**Sus scrofa XP_020938823.1 – very-long-chain 3-oxoacyl-CoA reductase isoform X1**

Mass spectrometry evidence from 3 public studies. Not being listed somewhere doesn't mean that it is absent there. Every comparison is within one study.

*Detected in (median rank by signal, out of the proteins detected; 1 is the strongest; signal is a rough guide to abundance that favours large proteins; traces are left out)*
muscle satellite cells: rank 920 of 2700 (1 study)
biceps femoris muscle: rank 570 of 910 (1 study)
triceps brachii muscle: rank 640 of 950 (1 study)
skeletal muscle (thigh): rank 960 of 1700 (1 study)
heart: rank 960 of 1700 (1 study)
skeletal muscle (upper arm): rank 960 of 1600 (1 study)
skeletal muscle: rank 1200 of 2100 (1 study)